# Human herpesvirus 1 gE, Envelope glycoprotein E

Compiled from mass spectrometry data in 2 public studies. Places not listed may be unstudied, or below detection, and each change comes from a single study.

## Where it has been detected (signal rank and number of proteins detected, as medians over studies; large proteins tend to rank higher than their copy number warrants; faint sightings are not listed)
monocyte-derived mature dendritic cells (Homo sapiens with Human alphaherpesvirus 2) — rank 150 of 3900 (1 study)
mature monocyte-derived dendritic cells (Homo sapiens with human herpesvirus 2) — rank 190 of 3800 (1 study)
monocyte-derived mature dendritic cells (Homo sapiens with Human alphaherpesvirus 1) — rank 400 of 3900 (1 study)
mature monocyte-derived dendritic cells (Homo sapiens with human herpesvirus 1) — rank 530 of 3800 (1 study)
iPSC-derived neurons (Homo sapiens with Human alphaherpesvirus 1) — rank 1600 of 8400 (1 study)

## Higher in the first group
HSV-1 (MOI 0.1, 5 days) vs mock infection, in human iPSC-derived (KOLF2.1J) neurons differentiated for 21 days: 18-fold (n=3)
HSV-1 (MOI 1, 5 days) vs mock infection, in human iPSC-derived (KOLF2.1J) neurons differentiated for 21 days: 17-fold (n=3)
HSV-1 (MOI 5, 5 days) vs mock infection, in human iPSC-derived (KOLF2.1J) neurons differentiated for 21 days: 16-fold (n=3)